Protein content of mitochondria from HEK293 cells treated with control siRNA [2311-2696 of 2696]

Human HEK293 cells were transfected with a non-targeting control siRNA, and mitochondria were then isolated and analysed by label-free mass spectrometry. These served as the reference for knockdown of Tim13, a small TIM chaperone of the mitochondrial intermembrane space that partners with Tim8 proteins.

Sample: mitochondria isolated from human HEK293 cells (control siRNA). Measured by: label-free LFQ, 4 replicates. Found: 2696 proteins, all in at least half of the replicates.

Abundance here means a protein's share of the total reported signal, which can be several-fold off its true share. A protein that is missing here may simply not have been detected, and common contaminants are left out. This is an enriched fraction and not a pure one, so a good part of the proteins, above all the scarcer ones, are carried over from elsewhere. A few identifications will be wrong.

SWI/SNF complex subunit SMARCC1 (SMARCC1): 6.8 ppm; Protein PALS1 (PALS1): 6.8 ppm; Sialin (SLC17A5): 6.7 ppm; Golgi SNAP receptor complex member 1 (GOSR1): 6.7 ppm; Proteasome subunit alpha type-6 (PSMA6): 6.7 ppm; Carbonic anhydrase 5B, mitochondrial (CA5B): 6.6 ppm; Mitochondrial basic amino acids transporter (SLC25A29): 6.6 ppm; Prefoldin subunit 5 (PFDN5): 6.6 ppm; CD320 antigen (CD320): 6.6 ppm; Hepatoma-derived growth factor (HDGF): 6.6 ppm; Sorting nexin-12 (SNX12): 6.5 ppm; Methionyl-tRNA formyltransferase, mitochondrial (MTFMT): 6.5 ppm; Serine/threonine-protein phosphatase 2A activator (PTPA): 6.5 ppm; MARVEL domain-containing protein 2 (MARVELD2): 6.5 ppm; Axin interactor, dorsalization-associated protein (AIDA): 6.4 ppm; Reduced folate transporter (SLC19A1): 6.4 ppm; Insulin-like growth factor 2 mRNA-binding protein 2 (IGF2BP2): 6.4 ppm; Acidic fibroblast growth factor intracellular-binding protein (FIBP): 6.4 ppm; Protein transport protein Sec24A (SEC24A): 6.4 ppm; ATP-binding cassette sub-family F member 2 (ABCF2): 6.4 ppm; Protein odr-4 homolog (ODR4): 6.4 ppm; Unconventional myosin-XVIIIa (MYO18A): 6.4 ppm.
Syntaxin-16 (STX16): 6.4 ppm; Sodium/potassium-transporting ATPase subunit alpha-3 (ATP1A3): 6.4 ppm; Glycogen synthase kinase-3 beta (GSK3B): 6.4 ppm; Proteasome subunit beta type-2 (PSMB2): 6.3 ppm; Signal recognition particle subunit SRP54 (SRP54): 6.3 ppm; Zinc transporter ZIP6 (SLC39A6): 6.3 ppm; Golgin subfamily A member 4 (GOLGA4): 6.3 ppm; Thiol S-methyltransferase TMT1B (TMT1B): 6.3 ppm; DNA topoisomerase 2-beta (TOP2B): 6.2 ppm; Sialate O-acetylesterase (SIAE): 6.2 ppm; Chromobox protein homolog 3 (CBX3): 6.2 ppm; Prefoldin subunit 1 (PFDN1): 6.2 ppm; Peptidyl-prolyl cis-trans isomerase FKBP9 (FKBP9): 6.2 ppm; Ras-related protein Ral-B (RALB): 6.2 ppm; RNA-binding protein 39 (RBM39): 6.1 ppm; Zinc finger CCCH domain-containing protein 15 (ZC3H15): 6.1 ppm; 3-keto-steroid reductase/17-beta-hydroxysteroid dehydrogenase 7 (HSD17B7): 6.1 ppm; Nuclear protein localization protein 4 homolog (NPLOC4): 6.1 ppm; N-alpha-acetyltransferase 50 (NAA50): 6.1 ppm; Tropomodulin-3 (TMOD3): 6.1 ppm; Receptor-type tyrosine-protein phosphatase kappa (PTPRK): 6.1 ppm; Mediator of RNA polymerase II transcription subunit 29 (MED29): 6.1 ppm.
Sulfate transporter (SLC26A2): 6 ppm; Charged multivesicular body protein 6 (CHMP6): 6 ppm; LYR motif-containing protein 2 (LYRM2): 6 ppm; Probable N-acetyltransferase 14 (NAT14): 6 ppm; Insulin receptor (INSR): 6 ppm; NHL repeat-containing protein 3 (NHLRC3): 6 ppm; Disintegrin and metalloproteinase domain-containing protein 15 (ADAM15): 5.9 ppm; Actin-related protein 2/3 complex subunit 5-like protein (ARPC5L): 5.9 ppm; Actin-binding LIM protein 1 (ABLIM1): 5.9 ppm; Protein phosphatase 1 regulatory subunit 12A (PPP1R12A): 5.9 ppm; Adipose-secreted signaling protein (ADISSP): 5.9 ppm; Heterogeneous nuclear ribonucleoprotein U-like protein 1 (HNRNPUL1): 5.9 ppm; NEDD4 family-interacting protein 2 (NDFIP2): 5.9 ppm; Phosphatidylserine lipase ABHD16A (ABHD16A): 5.8 ppm; Rho GTPase-activating protein 1 (ARHGAP1): 5.8 ppm; Bcl-2-binding component 3, isoforms 1/2 (BBC3): 5.8 ppm; BLOC-1-related complex subunit 5 (BORCS5): 5.8 ppm; Centromere/kinetochore protein zw10 homolog (ZW10): 5.8 ppm; Rabankyrin-5 (ANKFY1): 5.7 ppm; Synaptosomal-associated protein 47 (SNAP47): 5.7 ppm; Methylated-DNA--protein-cysteine methyltransferase (MGMT): 5.7 ppm; Vesicle transport through interaction with t-SNAREs homolog 1B (VTI1B): 5.7 ppm.
Mitochondrial peptide methionine sulfoxide reductase (MSRA): 5.7 ppm; Long-chain fatty acid transport protein 3 (SLC27A3): 5.7 ppm; Vesicle transport through interaction with t-SNAREs homolog 1A (VTI1A): 5.7 ppm; Sorting nexin-6 (SNX6): 5.7 ppm; Ataxin-10 (ATXN10): 5.6 ppm; PRKC apoptosis WT1 regulator protein (PAWR): 5.6 ppm; eIF5-mimic protein 1 (BZW2): 5.6 ppm; DNA replication licensing factor MCM7 (MCM7): 5.6 ppm; D-aminoacyl-tRNA deacylase 1 (DTD1): 5.5 ppm; Gamma-taxilin (TXLNG): 5.5 ppm; Ras-related protein Rab-24 (RAB24): 5.5 ppm; CDC42 small effector protein 2 (CDC42SE2): 5.5 ppm; 26S proteasome regulatory subunit 6B (PSMC4): 5.5 ppm; Ephrin type-B receptor 4 (EPHB4): 5.5 ppm; Ubiquitin-like protein NEDD8 (NEDD8): 5.5 ppm; Piezo-type mechanosensitive ion channel component 1 (PIEZO1): 5.5 ppm; LIM and SH3 domain protein 1 (LASP1): 5.5 ppm; Protein angel homolog 2 (ANGEL2): 5.5 ppm; Syntaxin-2 (STX2): 5.5 ppm; Oxaloacetate tautomerase FAHD2B, mitochondrial (FAHD2B): 5.5 ppm; Xaa-Arg dipeptidase (PM20D2): 5.4 ppm; PDZ and LIM domain protein 7 (PDLIM7): 5.4 ppm.
Protein RER1 (RER1): 5.4 ppm; Bcl-2-like protein 11 (BCL2L11): 5.4 ppm; Mortality factor 4-like protein 2 (MORF4L2): 5.4 ppm; Contactin-associated protein-like 2 (CNTNAP2): 5.4 ppm; Acetyl-coenzyme A transporter 1 (SLC33A1): 5.4 ppm; DBH-like monooxygenase protein 1 (MOXD1): 5.3 ppm; Glutamine--fructose-6-phosphate aminotransferase [isomerizing] 1 (GFPT1): 5.3 ppm; Partitioning defective 3 homolog (PARD3): 5.3 ppm; Importin subunit alpha-4 (KPNA3): 5.3 ppm; DBIRD complex subunit ZNF326 (ZNF326): 5.3 ppm; 2-oxoglutarate dehydrogenase-like, mitochondrial (OGDHL): 5.3 ppm; Ras-related protein Rab-2B (RAB2B): 5.3 ppm; Selenoprotein F (SELENOF): 5.3 ppm; Regulator of MON1-CCZ1 complex (RMC1): 5.3 ppm; G2/mitotic-specific cyclin-B1 (CCNB1): 5.3 ppm; MTOR-associated protein MEAK7 (MEAK7): 5.2 ppm; Long-chain specific acyl-CoA dehydrogenase, mitochondrial (ACADL): 5.2 ppm; BCL2/adenovirus E1B 19 kDa protein-interacting protein 3-like (BNIP3L): 5.2 ppm; Exocyst complex component 5 (EXOC5): 5.2 ppm; FERM, ARHGEF and pleckstrin domain-containing protein 2 (FARP2): 5.2 ppm; Ataxin-2-like protein (ATXN2L): 5.2 ppm; Ephrin-A5 (EFNA5): 5.2 ppm.
Ras-related protein Rab-5A (RAB5A): 5.2 ppm; Biorientation of chromosomes in cell division protein 1 (BOD1): 5.1 ppm; Centrin-2 (CETN2): 5.1 ppm; Steroid hormone receptor ERR1 (ESRRA): 5.1 ppm; C-Jun-amino-terminal kinase-interacting protein 4 (SPAG9): 5.1 ppm; Carbamoyl-phosphate synthase [ammonia], mitochondrial (CPS1): 5.1 ppm; 5'-deoxynucleotidase HDDC2 (HDDC2): 5 ppm; Eukaryotic translation elongation factor 1 epsilon-1 (EEF1E1): 5 ppm; Ubiquitin-conjugating enzyme E2 S (UBE2S): 5 ppm; 2-hydroxyacylsphingosine 1-beta-galactosyltransferase (UGT8): 5 ppm; Protein LSM14 homolog A (LSM14A): 5 ppm; Peflin (PEF1): 5 ppm; DNA ligase 3 (LIG3): 4.9 ppm; Carbonyl reductase [NADPH] 3 (CBR3): 4.9 ppm; Ras-related C3 botulinum toxin substrate 3 (RAC3): 4.9 ppm; Trimeric intracellular cation channel type B (TMEM38B): 4.9 ppm; Isobutyryl-CoA dehydrogenase, mitochondrial (ACAD8): 4.9 ppm; Proto-oncogene tyrosine-protein kinase Src (SRC): 4.9 ppm; ER lumen protein-retaining receptor 1 (KDELR1): 4.9 ppm; Beta-1-syntrophin (SNTB1): 4.9 ppm; Suppressor of tumorigenicity 7 protein (ST7): 4.9 ppm; Peroxisomal membrane protein 11B (PEX11B): 4.9 ppm.
Testis development-related protein (TDRP): 4.9 ppm; Cell adhesion molecule 4 (CADM4): 4.8 ppm; Centromere protein V (CENPV): 4.8 ppm; SPRY domain-containing protein 7 (SPRYD7): 4.8 ppm; Peroxisomal ATPase PEX1 (PEX1): 4.8 ppm; Leucine-rich repeat-containing protein 57 (LRRC57): 4.8 ppm; Thioredoxin-related transmembrane protein 4 (TMX4): 4.8 ppm; Small glutamine-rich tetratricopeptide repeat-containing protein alpha (SGTA): 4.8 ppm; CCR4-NOT transcription complex subunit 1 (CNOT1): 4.8 ppm; Migration and invasion enhancer 1 (MIEN1): 4.8 ppm; SWI/SNF-related matrix-associated actin-dependent regulator of chromatin subfamily A member 5 (SMARCA5): 4.8 ppm; Epidermal growth factor receptor kinase substrate 8 (EPS8): 4.8 ppm; EGF-like repeat and discoidin I-like domain-containing protein 3 (EDIL3): 4.8 ppm; Biogenesis of lysosome-related organelles complex 1 subunit 2 (BLOC1S2): 4.7 ppm; Splicing factor 3B subunit 4 (SF3B4): 4.7 ppm; Protein Niban 2 (NIBAN2): 4.7 ppm; Chromosome-associated kinesin KIF4A (KIF4A): 4.7 ppm; Thiosulfate:glutathione sulfurtransferase (TSTD1): 4.7 ppm; Mitoferrin-2 (SLC25A28): 4.6 ppm; Translocating chain-associated membrane protein 1 (TRAM1): 4.6 ppm; Exocyst complex component 1 (EXOC1): 4.6 ppm; Protein kinase C delta type (PRKCD): 4.6 ppm.
Collagen alpha-2(IV) chain (COL4A2): 4.6 ppm; Large ribosomal subunit protein eL43 (RPL37A/RPL37AP8): 4.6 ppm; rRNA 2'-O-methyltransferase fibrillarin (FBL): 4.5 ppm; Protein disulfide isomerase CRELD2 (CRELD2): 4.5 ppm; Butyrophilin subfamily 2 member A1 (BTN2A1): 4.5 ppm; Mpv17-like protein 2 (MPV17L2): 4.5 ppm; Ribosomal protein S6 kinase alpha-3 (RPS6KA3): 4.5 ppm; Eukaryotic translation initiation factor 4E (EIF4E): 4.5 ppm; Transmembrane protein 263 (TMEM263): 4.5 ppm; Tumor protein D53 (TPD52L1): 4.5 ppm; Molybdenum cofactor biosynthesis protein 1 (MOCS1): 4.5 ppm; BLOC-1-related complex subunit 7 (BORCS7): 4.4 ppm; Formin-like protein 2 (FMNL2): 4.4 ppm; E3 ubiquitin-protein ligase RNF114 (RNF114): 4.4 ppm; Platelet-activating factor acetylhydrolase IB subunit alpha2 (PAFAH1B2): 4.4 ppm; Tetratricopeptide repeat protein 13 (TTC13): 4.4 ppm; Peroxisomal biogenesis factor 3 (PEX3): 4.4 ppm; Thioredoxin-like protein 1 (TXNL1): 4.4 ppm; Major facilitator superfamily domain-containing protein 8 (MFSD8): 4.4 ppm; Carbonic anhydrase 2 (CA2): 4.4 ppm; Lipoma-preferred partner (LPP): 4.3 ppm; Endothelin-converting enzyme 1 (ECE1): 4.3 ppm.
ER membrane protein complex subunit 5 (MMGT1): 4.2 ppm; Hepatocyte growth factor activator serine protease (HGFAC): 4.2 ppm; Programmed cell death protein 6 (PDCD6): 4.2 ppm; Alcohol dehydrogenase class-3 (ADH5): 4.2 ppm; Arylsulfatase B (ARSB): 4.2 ppm; Caspase-3 (CASP3): 4.1 ppm; Cytochrome P450 20A1 (CYP20A1): 4.1 ppm; Desmocollin-2 (DSC2): 4.1 ppm; Splicing factor 3B subunit 3 (SF3B3): 4.1 ppm; Adhesion G protein-coupled receptor E5 (ADGRE5): 4.1 ppm; Inosine triphosphate pyrophosphatase (ITPA): 4.1 ppm; Spartin (SPART): 4.1 ppm; ATP-dependent (S)-NAD(P)H-hydrate dehydratase (NAXD): 4 ppm; Vacuolar fusion protein CCZ1 homolog (CCZ1/CCZ1B): 4 ppm; Copine-1 (CPNE1): 4 ppm; Serine/threonine-protein kinase MRCK alpha (CDC42BPA): 4 ppm; Polyamine-transporting ATPase 13A2 (ATP13A2): 3.9 ppm; Protein Smaug homolog 2 (SAMD4B): 3.9 ppm; Endophilin-B2 (SH3GLB2): 3.9 ppm; Ras-related protein Rab-33B (RAB33B): 3.9 ppm; 26S proteasome non-ATPase regulatory subunit 3 (PSMD3): 3.9 ppm; Transmembrane protein 41B (TMEM41B): 3.9 ppm.
E3 ubiquitin-protein ligase TRIM4 (TRIM4): 3.8 ppm; Bax inhibitor 1 (TMBIM6): 3.8 ppm; Dol-P-Man:Man(5)GlcNAc(2)-PP-Dol alpha-1,3-mannosyltransferase (ALG3): 3.8 ppm; AH receptor-interacting protein (AIP): 3.8 ppm; mRNA export factor GLE1 (GLE1): 3.8 ppm; FACT complex subunit SSRP1 (SSRP1): 3.8 ppm; tRNA (guanine(26)-N(2))-dimethyltransferase (TRMT1): 3.8 ppm; Transcription termination factor 1, mitochondrial (MTERF1): 3.7 ppm; Acidic leucine-rich nuclear phosphoprotein 32 family member A (ANP32A): 3.7 ppm; AP-1 complex subunit gamma-1 (AP1G1): 3.7 ppm; Carboxymethylenebutenolidase homolog (CMBL): 3.7 ppm; FYVE and coiled-coil domain-containing protein 1 (FYCO1): 3.7 ppm; Membrane-bound acylglycerophosphatidylinositol O-acyltransferase MBOAT7 (MBOAT7): 3.7 ppm; Peptidyl-prolyl cis-trans isomerase FKBP2 (FKBP2): 3.7 ppm; DNA-directed RNA polymerases I and III subunit RPAC1 (POLR1C): 3.7 ppm; Solute carrier family 12 member 7 (SLC12A7): 3.7 ppm; Sulfotransferase 1A1 (SULT1A1/SULT1A2/SULT1A4/…): 3.7 ppm; Nucleoporin NUP42 (NUP42): 3.6 ppm; Podocalyxin-like protein 2 (PODXL2): 3.6 ppm; Protein CDV3 homolog (CDV3): 3.6 ppm; Dystrophin (DMD): 3.6 ppm; SUN domain-containing protein 1 (SUN1): 3.6 ppm.
Sodium/myo-inositol cotransporter (SLC5A3): 3.6 ppm; Methyl-CpG-binding domain protein 3 (MBD3): 3.6 ppm; Cyclin-dependent kinase 5 (CDK5): 3.6 ppm; Serine/threonine-protein kinase PLK1 (PLK1): 3.6 ppm; Lipid droplet-associated hydrolase (LDAH): 3.6 ppm; Acetyl-CoA carboxylase 1 (ACACA): 3.5 ppm; Transmembrane protein 161A (TMEM161A): 3.5 ppm; Cytospin-B (SPECC1): 3.5 ppm; NAD-dependent protein deacetylase sirtuin-3, mitochondrial (SIRT3): 3.5 ppm; BOS complex subunit NOMO2 (NOMO2/NOMO3): 3.5 ppm; Nucleoside diphosphate-linked moiety X motif 6 (NUDT6): 3.4 ppm; RNA-binding protein 25 (RBM25): 3.4 ppm; Phosphatidylserine synthase 2 (PTDSS2): 3.4 ppm; Ubiquitin-conjugating enzyme E2 T (UBE2T): 3.4 ppm; Cobalamin trafficking protein CblD (MMADHC): 3.4 ppm; Phosphatidylserine synthase 1 (PTDSS1): 3.4 ppm; F-box/LRR-repeat protein 20 (FBXL20): 3.4 ppm; Sorcin (SRI): 3.4 ppm; Gamma-tubulin complex component 2 (TUBGCP2): 3.4 ppm; Peroxisomal biogenesis factor 19 (PEX19): 3.4 ppm; Protein LSM12 (LSM12): 3.3 ppm; Membrane-associated tyrosine- and threonine-specific cdc2-inhibitory kinase (PKMYT1): 3.3 ppm.
E3 ubiquitin-protein ligase RNF149 (RNF149): 3.3 ppm; Nuclear RNA export factor 1 (NXF1): 3.3 ppm; Small nuclear ribonucleoprotein E (SNRPE): 3.3 ppm; RalBP1-associated Eps domain-containing protein 1 (REPS1): 3.3 ppm; Phosphatidylinositol 4-phosphate 3-kinase C2 domain-containing subunit alpha (PIK3C2A): 3.3 ppm; Dual specificity protein phosphatase 3 (DUSP3): 3.3 ppm; 26S proteasome non-ATPase regulatory subunit 10 (PSMD10): 3.3 ppm; Contactin-1 (CNTN1): 3.3 ppm; Pericentrin (PCNT): 3.3 ppm; Peroxisomal targeting signal 1 receptor (PEX5): 3.2 ppm; FH1/FH2 domain-containing protein 1 (FHOD1): 3.2 ppm; Coatomer subunit beta (COPB1): 3.2 ppm; CCR4-NOT transcription complex subunit 3 (CNOT3): 3.2 ppm; Sister chromatid cohesion protein PDS5 homolog A (PDS5A): 3.2 ppm; Palmitoyltransferase ZDHHC20 (ZDHHC20): 3.2 ppm; Glycerophosphodiester phosphodiesterase 1 (GDE1): 3.2 ppm; Short-chain dehydrogenase/reductase 3 (DHRS3): 3.1 ppm; Ran-binding protein 6 (RANBP6): 3.1 ppm; E3 ubiquitin-protein ligase UHRF1 (UHRF1): 3.1 ppm; 7-methylguanosine phosphate-specific 5'-nucleotidase (NT5C3B): 3.1 ppm; Protein FAM234A (FAM234A): 3.1 ppm; Transmembrane protein 131 (TMEM131): 3.1 ppm.
Solute carrier family 15 member 4 (SLC15A4): 3.1 ppm; Cyclin-dependent kinase 2 (CDK2): 3.1 ppm; Sodium/hydrogen exchanger 1 (SLC9A1): 3.1 ppm; Syntabulin (SYBU): 3.1 ppm; tRNA-dihydrouridine(20) synthase [NAD(P)+]-like (DUS2): 3 ppm; Volume-regulated anion channel subunit LRRC8E (LRRC8E): 3 ppm; Stimulator of interferon genes protein (STING1): 3 ppm; DNA mismatch repair protein Msh2 (MSH2): 3 ppm; Inverted formin-2 (INF2): 3 ppm; Striatin (STRN): 3 ppm; Isocitrate dehydrogenase [NADP] cytoplasmic (IDH1): 3 ppm; Phospholipid-transporting ATPase ABCA3 (ABCA3): 3 ppm; Eukaryotic translation initiation factor 2A (EIF2A): 3 ppm; Fibrillin-2 (FBN2): 3 ppm; Cytochrome P450 4X1 (CYP4X1): 3 ppm; Transmembrane protein 87A (TMEM87A): 3 ppm; Proteasome subunit beta type-3 (PSMB3): 3 ppm; Glia-derived nexin (SERPINE2): 3 ppm; Active breakpoint cluster region-related protein (ABR): 3 ppm; Dedicator of cytokinesis protein 11 (DOCK11): 3 ppm; Steroid receptor RNA activator 1 (SRA1): 3 ppm; Rab GDP dissociation inhibitor alpha (GDI1): 2.9 ppm.
Adenomatous polyposis coli protein (APC): 2.9 ppm; Protein OS-9 (OS9): 2.9 ppm; Liprin-alpha-1 (PPFIA1): 2.9 ppm; Peptidyl-prolyl cis-trans isomerase FKBP14 (FKBP14): 2.9 ppm; Carbohydrate sulfotransferase 14 (CHST14): 2.9 ppm; Collagen alpha-1(XIV) chain (COL14A1): 2.9 ppm; Proteasome subunit alpha type-3 (PSMA3): 2.9 ppm; DnaJ homolog subfamily C member 30, mitochondrial (DNAJC30): 2.9 ppm; E3 ubiquitin-protein ligase MGRN1 (MGRN1): 2.9 ppm; RNA-binding protein FXR1 (FXR1): 2.8 ppm; Tyrosine-protein kinase BAZ1B (BAZ1B): 2.8 ppm; Syntaxin-6 (STX6): 2.8 ppm; Methionine aminopeptidase 1 (METAP1): 2.8 ppm; Tetratricopeptide repeat protein 17 (TTC17): 2.8 ppm; Baculoviral IAP repeat-containing protein 5 (BIRC5): 2.8 ppm; Coatomer subunit delta (ARCN1): 2.7 ppm; Xaa-Pro aminopeptidase 1 (XPNPEP1): 2.7 ppm; Cullin-1 (CUL1): 2.7 ppm; SUN domain-containing protein 2 (SUN2): 2.7 ppm; Ankyrin-2 (ANK2): 2.7 ppm; Probable ATP-dependent RNA helicase DDX20 (DDX20): 2.7 ppm; Cyclin-Y (CCNY): 2.7 ppm.
Alpha-1,3-mannosyl-glycoprotein 2-beta-N-acetylglucosaminyltransferase (MGAT1): 2.6 ppm; Leucine-rich repeat and calponin homology domain-containing protein 2 (LRCH2): 2.6 ppm; Transmembrane protein 201 (TMEM201): 2.6 ppm; Signal recognition particle subunit SRP68 (SRP68): 2.6 ppm; CD151 antigen (CD151): 2.6 ppm; Syntaxin-3 (STX3): 2.6 ppm; AP-3 complex subunit beta-1 (AP3B1): 2.6 ppm; ATP synthase subunit C lysine N-methyltransferase (ATPSCKMT): 2.6 ppm; L-aminoadipate-semialdehyde dehydrogenase-phosphopantetheinyl transferase (AASDHPPT): 2.6 ppm; Wolframin (WFS1): 2.5 ppm; AP-2 complex subunit sigma (AP2S1): 2.5 ppm; Dynein axonemal assembly factor 5 (DNAAF5): 2.5 ppm; N-alpha-acetyltransferase 25, NatB auxiliary subunit (NAA25): 2.5 ppm; Interferon-inducible double-stranded RNA-dependent protein kinase activator A (PRKRA): 2.4 ppm; UBX domain-containing protein 8 (UBXN8): 2.4 ppm; Cyclin-dependent kinase 4 (CDK4): 2.4 ppm; LIM and senescent cell antigen-like-containing domain protein 1 (LIMS1/LIMS2): 2.4 ppm; Golgi resident protein GCP60 (ACBD3): 2.4 ppm; G protein-regulated inducer of neurite outgrowth 1 (GPRIN1): 2.4 ppm; Uncharacterized aarF domain-containing protein kinase 2 (ADCK2): 2.4 ppm; Nucleolar protein 56 (NOP56): 2.4 ppm; Mitochondrial nicotinamide adenine dinucleotide transporter SLC25A51 (SLC25A51): 2.3 ppm.
Glutaminyl-peptide cyclotransferase-like protein (QPCTL): 2.3 ppm; Adaptin ear-binding coat-associated protein 1 (NECAP1): 2.3 ppm; Ubiquitin carboxyl-terminal hydrolase 14 (USP14): 2.3 ppm; Tyrosine-protein phosphatase non-receptor type 9 (PTPN9): 2.3 ppm; Cellular retinoic acid-binding protein 2 (CRABP2): 2.3 ppm; Zinc transporter SLC39A7 (SLC39A7): 2.3 ppm; Serine/threonine-protein kinase mTOR (MTOR): 2.3 ppm; Multivesicular body subunit 12A (MVB12A): 2.2 ppm; Uncharacterized protein C1orf21 (C1orf21): 2.2 ppm; Polypeptide N-acetylgalactosaminyltransferase 14 (GALNT14): 2.2 ppm; Neogenin (NEO1): 2.2 ppm; Heparan-alpha-glucosaminide N-acetyltransferase (HGSNAT): 2.2 ppm; Structural maintenance of chromosomes flexible hinge domain-containing protein 1 (SMCHD1): 2.2 ppm; Glycerol-3-phosphate phosphatase (PGP): 2.2 ppm; Charged multivesicular body protein 5 (CHMP5): 2.2 ppm; Basement membrane-specific heparan sulfate proteoglycan core protein (HSPG2): 2.2 ppm; BAG family molecular chaperone regulator 3 (BAG3): 2.2 ppm; Nucleotide exchange factor SIL1 (SIL1): 2.1 ppm; Normal mucosa of esophagus-specific gene 1 protein (NMES1): 2.1 ppm; Uncharacterized protein FAM241A (FAM241A): 2.1 ppm; Protein FAM98B (FAM98B): 2.1 ppm; Immunoglobulin superfamily member 3 (IGSF3): 2 ppm.
Hyccin (HYCC1): 2 ppm; Xyloside xylosyltransferase 1 (XXYLT1): 2 ppm; Protein disulfide isomerase CRELD1 (CRELD1): 2 ppm; HAUS augmin-like complex subunit 6 (HAUS6): 2 ppm; Adiponectin receptor protein 2 (ADIPOR2): 1.9 ppm; WASH complex subunit 2A (WASHC2A/WASHC2C): 1.9 ppm; Dual specificity mitogen-activated protein kinase kinase 2 (MAP2K2): 1.9 ppm; C2 domain-containing protein 5 (C2CD5): 1.9 ppm; Ras-related protein Rab-7L1 (RAB29): 1.9 ppm; Galactocerebrosidase (GALC): 1.9 ppm; NBAS subunit of NRZ tethering complex (NBAS): 1.8 ppm; Phosphoprotein associated with glycosphingolipid-enriched microdomains 1 (PAG1): 1.8 ppm; PRA1 family protein 2 (PRAF2): 1.8 ppm; SR-related and CTD-associated factor 4 (SCAF4): 1.8 ppm; Cullin-2 (CUL2): 1.7 ppm; Protein unc-45 homolog A (UNC45A): 1.7 ppm; Exportin-7 (XPO7): 1.7 ppm; Coatomer subunit gamma-1 (COPG1): 1.7 ppm; Epididymis-specific alpha-mannosidase (MAN2B2): 1.6 ppm; Dehydrogenase/reductase SDR family member 13 (DHRS13): 1.6 ppm; Basal cell adhesion molecule (BCAM): 1.6 ppm; Arfaptin-1 (ARFIP1): 1.6 ppm.
Sodium/hydrogen exchanger 6 (SLC9A6): 1.6 ppm; F-box only protein 17 (FBXO17): 1.6 ppm; Cytochrome c oxidase assembly factor 8 (COA8): 1.6 ppm; Protein O-linked-mannose beta-1,4-N-acetylglucosaminyltransferase 2 (POMGNT2): 1.5 ppm; Segment polarity protein dishevelled homolog DVL-3 (DVL3): 1.3 ppm; Sec1 family domain-containing protein 2 (SCFD2): 1.2 ppm; F-box/LRR-repeat protein 4 (FBXL4): 1.1 ppm; Programmed cell death protein 2-like (PDCD2L): 1.1 ppm; Dynamin-1 (DNM1): 1.1 ppm; Glutathione hydrolase 7 (GGT7): 1.1 ppm; ARF GTPase-activating protein GIT1 (GIT1): 0.9 ppm; Protein FAM8A1 (FAM8A1): 0.73 ppm.